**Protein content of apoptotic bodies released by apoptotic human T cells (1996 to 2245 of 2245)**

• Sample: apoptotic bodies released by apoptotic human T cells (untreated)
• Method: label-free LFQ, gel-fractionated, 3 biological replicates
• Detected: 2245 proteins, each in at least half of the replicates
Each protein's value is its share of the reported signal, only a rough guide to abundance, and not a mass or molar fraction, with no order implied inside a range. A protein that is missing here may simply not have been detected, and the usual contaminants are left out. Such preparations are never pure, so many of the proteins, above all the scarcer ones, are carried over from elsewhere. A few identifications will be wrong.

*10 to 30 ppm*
• AAMDC Mth938 domain-containing protein [Q9H7C9]
• ABCD3 ATP-binding cassette sub-family D member 3 [P28288]
• ABCF2 ATP-binding cassette sub-family F member 2 [Q9UG63]
• ABRAXAS2 BRISC complex subunit Abraxas 2 [Q15018]
• ADD3 Gamma-adducin [Q9UEY8]
• ADPRS ADP-ribosylhydrolase ARH3 [Q9NX46]
• AFG3L2 Mitochondrial inner membrane m-AAA protease component AFG3L2 [Q9Y4W6]
• AGO2 Protein argonaute-2 [Q9UKV8]
• AK4 Adenylate kinase 4, mitochondrial [P27144]
• ALDH16A1 Aldehyde dehydrogenase family 16 member A1 [Q8IZ83]
• ALDH6A1 Methylmalonate-semialdehyde/malonate-semialdehyde dehydrogenase [acylating], mitochondrial [Q02252]
• ALG6 Dolichyl pyrophosphate Man9GlcNAc2 alpha-1,3-glucosyltransferase [Q9Y672]
• ANKRD44 Serine/threonine-protein phosphatase 6 regulatory ankyrin repeat subunit B [Q8N8A2]
• AP3B1 AP-3 complex subunit beta-1 [O00203]
• AQR RNA helicase aquarius [O60306]
• ARAP1 Arf-GAP with Rho-GAP domain, ANK repeat and PH domain-containing protein 1 [Q96P48]
• ARFIP2 Arfaptin-2 [P53365]
• ARHGAP15 Rho GTPase-activating protein 15 [Q53QZ3]
• ARHGAP45 Rho GTPase-activating protein 45 [Q92619]
• ARHGEF6 Rho guanine nucleotide exchange factor 6 [Q15052]
• ARHGEF7 Rho guanine nucleotide exchange factor 7 [Q14155]
• ARIH1 E3 ubiquitin-protein ligase ARIH1 [Q9Y4X5]
• ARL1 ADP-ribosylation factor-like protein 1 [P40616]
• ARRB2 Beta-arrestin-2 [P32121]
• ATP13A1 Endoplasmic reticulum transmembrane helix translocase [Q9HD20]
• ATP2B1/ATP2B2 Plasma membrane calcium-transporting ATPase 1 [P20020]
• ATP6V1H V-type proton ATPase subunit H [Q9UI12]
• ATRN Attractin [O75882]
• BABAM2 BRISC and BRCA1-A complex member 2 [Q9NXR7]
• BCKDHA 2-oxoisovalerate dehydrogenase subunit alpha, mitochondrial [P12694]
• BUD31 Protein BUD31 homolog [P41223]
• BYSL Bystin [Q13895]
• CASP2 Caspase-2 [P42575]
• CC2D1A Coiled-coil and C2 domain-containing protein 1A [Q6P1N0]
• CCDC47 PAT complex subunit CCDC47 [Q96A33]
• CDC123 Translation initiation factor eIF2 assembly protein [O75794]
• CGN Cingulin [Q9P2M7]
• CHCHD1 Small ribosomal subunit protein mS37 [Q96BP2]
• CHD1L Chromodomain-helicase-DNA-binding protein 1-like [Q86WJ1]
• CHMP5 Charged multivesicular body protein 5 [Q9NZZ3]
• CLIP1 CAP-Gly domain-containing linker protein 1 [P30622]
• CNN3 Calponin-3 [Q15417]
• CNOT6L CCR4-NOT transcription complex subunit 6-like [Q96LI5]
• COA1 Cytochrome c oxidase assembly factor 1 homolog [Q9GZY4]
• COMT Catechol O-methyltransferase [P21964]
• COPS7A COP9 signalosome complex subunit 7a [Q9UBW8]
• CPD Carboxypeptidase D [O75976]
• CPSF1 Cleavage and polyadenylation specificity factor subunit 1 [Q10570]
• CPSF3 Cleavage and polyadenylation specificity factor subunit 3 [Q9UKF6]
• CRK Adapter molecule crk [P46108]
• CRLF3 Cytokine receptor-like factor 3 [Q8IUI8]
• CSNK1A1/CSNK1A1L Casein kinase I isoform alpha [P48729]
• CSTF2 Cleavage stimulation factor subunit 2 [P33240]
• CSTF3 Cleavage stimulation factor subunit 3 [Q12996]
• CTNNBL1 Beta-catenin-like protein 1 [Q8WYA6]
• CUL5 Cullin-5 [Q93034]
• DBR1 Lariat debranching enzyme [Q9UK59]
• DCPS m7GpppX diphosphatase [Q96C86]
• DCTN4 Dynactin subunit 4 [Q9UJW0]
• DHRS4 Dehydrogenase/reductase SDR family member 4 [Q9BTZ2]
• DIS3 Exosome complex exonuclease RRP44 [Q9Y2L1]
• DNAAF5 Dynein axonemal assembly factor 5 [Q86Y56]
• DNM1L Dynamin-1-like protein [O00429]
• DOCK7 Dedicator of cytokinesis protein 7 [Q96N67]
• DOHH Deoxyhypusine hydroxylase [Q9BU89]
• ECI2 Enoyl-CoA delta isomerase 2 [O75521]
• EFL1 Elongation factor-like GTPase 1 [Q7Z2Z2]
• EHD4 EH domain-containing protein 4 [Q9H223]
• EIF2AK2 Interferon-induced, double-stranded RNA-activated protein kinase [P19525]
• ELAC2 Zinc phosphodiesterase ELAC protein 2 [Q9BQ52]
• ELP2 Elongator complex protein 2 [Q6IA86]
• ENDOD1 Endonuclease domain-containing 1 protein [O94919]
• ENPP4 Bis(5'-adenosyl)-triphosphatase ENPP4 [Q9Y6X5]
• EXOC4 Exocyst complex component 4 [Q96A65]
• EXOC7 Exocyst complex component 7 [Q9UPT5]
• FANCD2 Fanconi anemia group D2 protein [Q9BXW9]
• FHIP2A FHF complex subunit HOOK interacting protein 2A [Q5W0V3]
• FIBP Acidic fibroblast growth factor intracellular-binding protein [O43427]
• FRYL Protein furry homolog-like [O94915]
• GAK Cyclin-G-associated kinase [O14976]
• GATAD2A Transcriptional repressor p66-alpha [Q86YP4]
• GEMIN4 Gem-associated protein 4 [P57678]
• GIMAP4 GTPase IMAP family member 4 [Q9NUV9]
• GMPPB Mannose-1-phosphate guanylyltransferase catalytic subunit beta [Q9Y5P6]
• GNPAT Dihydroxyacetone phosphate acyltransferase [O15228]
• GOLGA3 Golgin subfamily A member 3 [Q08378]
• GPKOW G-patch domain and KOW motifs-containing protein [Q92917]
• GRIPAP1 GRIP1-associated protein 1 [Q4V328]
• GTPBP1 GTP-binding protein 1 [O00178]
• HDHD3 Haloacid dehalogenase-like hydrolase domain-containing protein 3 [Q9BSH5]
• HK2 Hexokinase-2 [P52789]
• HSD17B12 Very-long-chain 3-oxoacyl-CoA reductase [Q53GQ0]
• IPO11 Importin-11 [Q9UI26]
• IPO8 Importin-8 [O15397]
• IWS1 Protein IWS1 homolog [Q96ST2]
• KIF2A Kinesin-like protein KIF2A [O00139]
• LAMTOR2 Ragulator complex protein LAMTOR2 [Q9Y2Q5]
• LARS2 Leucine--tRNA ligase, mitochondrial [Q15031]
• LRSAM1 E3 ubiquitin-protein ligase LRSAM1 [Q6UWE0]
• LYRM4 LYR motif-containing protein 4 [Q9HD34]
• MAP1S Microtubule-associated protein 1S [Q66K74]
• MAPKAPK2 MAP kinase-activated protein kinase 2 [P49137]
• MBOAT7 Membrane-bound acylglycerophosphatidylinositol O-acyltransferase MBOAT7 [Q96N66]
• MED18 Mediator of RNA polymerase II transcription subunit 18 [Q9BUE0]
• MMUT Methylmalonyl-CoA mutase, mitochondrial [P22033]
• MRPL13 Large ribosomal subunit protein uL13m [Q9BYD1]
• MRPL15 Large ribosomal subunit protein uL15m [Q9P015]
• MRPL2 Large ribosomal subunit protein uL2m [Q5T653]
• MRPL30 Large ribosomal subunit protein uL30m [Q8TCC3]
• MRPL38 Large ribosomal subunit protein mL38 [Q96DV4]
• MRPS24 Small ribosomal subunit protein uS3m [Q96EL2]
• MVD Diphosphomevalonate decarboxylase [P53602]
• MYBBP1A Myb-binding protein 1A [Q9BQG0]
• MYD88 Myeloid differentiation primary response protein MyD88 [Q99836]
• NAA20 N-alpha-acetyltransferase 20 [P61599]
• NBAS NBAS subunit of NRZ tethering complex [A2RRP1]
• NCAPH Condensin complex subunit 2 [Q15003]
• NCLN BOS complex subunit NCLN [Q969V3]
• NIBAN2 Protein Niban 2 [Q96TA1]
• NISCH Nischarin [Q9Y2I1]
• NME4 Nucleoside diphosphate kinase, mitochondrial [O00746]
• NOSIP Nitric oxide synthase-interacting protein [Q9Y314]
• NUDCD1 NudC domain-containing protein 1 [Q96RS6]
• NUFIP2 FMR1-interacting protein NUFIP2 [Q7Z417]
• NUP155 Nuclear pore complex protein Nup155 [O75694]
• NUP188 Nucleoporin NUP188 [Q5SRE5]
• OPA1 Dynamin-like GTPase OPA1, mitochondrial [O60313]
• ORMDL3 ORM1-like protein 3 [Q8N138]
• OSGEP tRNA N6-adenosine threonylcarbamoyltransferase [Q9NPF4]
• PAAF1 Proteasomal ATPase-associated factor 1 [Q9BRP4]
• PAK1 Serine/threonine-protein kinase PAK 1 [Q13153]
• PAPOLA Poly(A) polymerase alpha [P51003]
• PAPSS1 Bifunctional 3'-phosphoadenosine 5'-phosphosulfate synthase 1 [O43252]
• PC Pyruvate carboxylase, mitochondrial [P11498]
• PCYOX1 Prenylcysteine oxidase 1 [Q9UHG3]
• PDS5A Sister chromatid cohesion protein PDS5 homolog A [Q29RF7]
• PHKB Phosphorylase b kinase regulatory subunit beta [Q93100]
• PIEZO1 Piezo-type mechanosensitive ion channel component 1 [Q92508]
• PIH1D1 PIH1 domain-containing protein 1 [Q9NWS0]
• PLRG1 Pleiotropic regulator 1 [O43660]
• PLS1 Plastin-1 [Q14651]
• PLXNA1 Plexin-A1 [Q9UIW2]
• POLR2J/POLR2J2/POLR2J3 DNA-directed RNA polymerase II subunit RPB11-a [P52435]
• POR NADPH--cytochrome P450 reductase [P16435]
• PPP1R8 Nuclear inhibitor of protein phosphatase 1 [Q12972]
• PRKAA1 5'-AMP-activated protein kinase catalytic subunit alpha-1 [Q13131]
• PRPF6 Pre-mRNA-processing factor 6 [O94906]
• PTCD3 Small ribosomal subunit protein mS39 [Q96EY7]
• PTDSS1 Phosphatidylserine synthase 1 [P48651]
• PTPN23 Tyrosine-protein phosphatase non-receptor type 23 [Q9H3S7]
• PUS1 Pseudouridylate synthase 1 homolog [Q9Y606]
• QNG1 Queuosine 5'-phosphate N-glycosylase/hydrolase [Q5T6V5]
• RAB3GAP2 Rab3 GTPase-activating protein non-catalytic subunit [Q9H2M9]
• RAB4B Ras-related protein Rab-4B [P61018]
• RASA2 Ras GTPase-activating protein 2 [Q15283]
• RELA Transcription factor p65 [Q04206]
• RFC2 Replication factor C subunit 2 [P35250]
• RFC3 Replication factor C subunit 3 [P40938]
• RHEB GTP-binding protein Rheb [Q15382]
• RNPS1 RNA-binding protein with serine-rich domain 1 [Q15287]
• RPAP1 RNA polymerase II-associated protein 1 [Q9BWH6]
• RPAP3 RNA polymerase II-associated protein 3 [Q9H6T3]
• RPS6KA1 Ribosomal protein S6 kinase alpha-1 [Q15418]
• RRP12 RRP12-like protein [Q5JTH9]
• SART3 Spliceosome associated factor 3, U4/U6 recycling protein [Q15020]
• SEC24A Protein transport protein Sec24A [O95486]
• SEC63 Translocation protein SEC63 homolog [Q9UGP8]
• SEH1L Nucleoporin SEH1 [Q96EE3]
• SEPHS1 Selenide, water dikinase 1 [P49903]
• SEPTIN8 Septin-8 [Q92599]
• SF3B4 Splicing factor 3B subunit 4 [Q15427]
• SLC25A17 Peroxisomal membrane protein PMP34 [O43808]
• SLC39A14 Metal cation symporter ZIP14 [Q15043]
• SLC5A6 Sodium-dependent multivitamin transporter [Q9Y289]
• SMARCAD1 SWI/SNF-related matrix-associated actin-dependent regulator of chromatin subfamily A containing DEAD/H box 1 [Q9H4L7]
• SMARCC2 SWI/SNF complex subunit SMARCC2 [Q8TAQ2]
• SMC3 Structural maintenance of chromosomes protein 3 [Q9UQE7]
• SNX1 Sorting nexin-1 [Q13596]
• SPAG9 C-Jun-amino-terminal kinase-interacting protein 4 [O60271]
• SPTBN2 Spectrin beta chain, non-erythrocytic 2 [O15020]
• SPTLC1 Serine palmitoyltransferase 1 [O15269]
• SRPK2 SRSF protein kinase 2 [P78362]
• SRPRB Signal recognition particle receptor subunit beta [Q9Y5M8]
• SRSF6 Serine/arginine-rich splicing factor 6 [Q13247]
• STK4 Serine/threonine-protein kinase 4 [Q13043]
• STOM Stomatin [P27105]
• STX8 Syntaxin-8 [Q9UNK0]
• SWAP70 Switch-associated protein 70 [Q9UH65]
• SYMPK Symplekin [Q92797]
• SYNE2 Nesprin-2 [Q8WXH0]
• SYNGR1 Synaptogyrin-1 [O43759]
• SYNJ2BP Synaptojanin-2-binding protein [P57105]
• TBC1D15 TBC1 domain family member 15 [Q8TC07]
• THEM6 Protein THEM6 [Q8WUY1]
• THEMIS Protein THEMIS [Q8N1K5]
• THOC2 THO complex subunit 2 [Q8NI27]
• TMED3 Transmembrane emp24 domain-containing protein 3 [Q9Y3Q3]
• TOP1 DNA topoisomerase 1 [P11387]
• TRIM25 E3 ubiquitin/ISG15 ligase TRIM25 [Q14258]
• TRNT1 CCA tRNA nucleotidyltransferase 1, mitochondrial [Q96Q11]
• TTC5 Tetratricopeptide repeat protein 5 [Q8N0Z6]
• TTI2 TELO2-interacting protein 2 [Q6NXR4]
• TUBA4A Tubulin alpha-4A chain [P68366]
• TWF1 Twinfilin-1 [Q12792]
• TXLNA Alpha-taxilin [P40222]
• UBE4A Ubiquitin conjugation factor E4 A [Q14139]
• UBE4B Ubiquitin conjugation factor E4 B [O95155]
• UBLCP1 Ubiquitin-like domain-containing CTD phosphatase 1 [Q8WVY7]
• UBR1 E3 ubiquitin-protein ligase UBR1 [Q8IWV7]
• UPF2 Regulator of nonsense transcripts 2 [Q9HAU5]
• USP10 Ubiquitin carboxyl-terminal hydrolase 10 [Q14694]
• USP39 Ubiquitin carboxyl-terminal hydrolase 39 [Q53GS9]
• USP47 Ubiquitin carboxyl-terminal hydrolase 47 [Q96K76]
• VAMP4 Vesicle-associated membrane protein 4 [O75379]
• VPS45 Vacuolar protein sorting-associated protein 45 [Q9NRW7]
• WAS Actin nucleation-promoting factor WAS [P42768]
• WASHC5 WASH complex subunit 5 [Q12768]
• WDR12 Ribosome biogenesis protein WDR12 [Q9GZL7]
• WDR26 WD repeat-containing protein 26 [Q9H7D7]
• WDR36 WD repeat-containing protein 36 [Q8NI36]
• WDR82 WD repeat-containing protein 82 [Q6UXN9]
• YIPF4 Protein YIPF4 [Q9BSR8]
• ZC3HAV1 Zinc finger CCCH-type antiviral protein 1 [Q7Z2W4]
• ZW10 Centromere/kinetochore protein zw10 homolog [O43264]

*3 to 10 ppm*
• ARID1A AT-rich interactive domain-containing protein 1A [O14497]
• CBL E3 ubiquitin-protein ligase CBL [P22681]
• DHX16 Pre-mRNA-splicing factor ATP-dependent RNA helicase DHX16 [O60231]
• FIP1L1 Pre-mRNA 3'-end-processing factor FIP1 [Q6UN15]
• GOLGB1 Golgin subfamily B member 1 [Q14789]
• ITPR2 Inositol 1,4,5-trisphosphate-gated calcium channel ITPR2 [Q14571]
• LIG1 DNA ligase 1 [P18858]
• MTA1 Metastasis-associated protein MTA1 [Q13330]
• NOP58 Nucleolar protein 58 [Q9Y2X3]
• NUP133 Nuclear pore complex protein Nup133 [Q8WUM0]
• NUP160 Nuclear pore complex protein Nup160 [Q12769]
• PDS5B Sister chromatid cohesion protein PDS5 homolog B [Q9NTI5]
• POLD1 DNA polymerase delta catalytic subunit [P28340]
• PTPN1 Tyrosine-protein phosphatase non-receptor type 1 [P18031]
• RAD50 DNA repair protein RAD50 [Q92878]
• RBM26 RNA-binding protein 26 [Q5T8P6]
• RNF40 E3 ubiquitin-protein ligase BRE1B [O75150]
• SMARCA4 SWI/SNF-related matrix-associated actin-dependent regulator of chromatin subfamily A member 4 [P51532]
• SMCHD1 Structural maintenance of chromosomes flexible hinge domain-containing protein 1 [A6NHR9]
• STAU2 Double-stranded RNA-binding protein Staufen homolog 2 [Q9NUL3]
• TIMELESS Protein timeless homolog [Q9UNS1]
• TRA2A Transformer-2 protein homolog alpha [Q13595]
• UFL1 E3 UFM1-protein ligase 1 [O94874]
• ZNF326 DBIRD complex subunit ZNF326 [Q5BKZ1]

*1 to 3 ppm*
• KIF4A Chromosome-associated kinesin KIF4A [O95239]
• RNF20 E3 ubiquitin-protein ligase BRE1A [Q5VTR2]